110680500, 3-hydroxyisobutyryl-CoA hydrolase, mitochondrial in Aedes aegypti

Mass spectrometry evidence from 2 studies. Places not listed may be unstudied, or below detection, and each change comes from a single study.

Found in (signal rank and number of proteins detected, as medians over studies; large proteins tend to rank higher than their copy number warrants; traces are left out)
* larva | #190 of 860 (1 study)
* testis (Aedes aegypti with Wolbachia pipientis) | #420 of 2400 (1 study)
* embryo (Aedes aegypti with Wolbachia pipientis) | #450 of 1000 (1 study)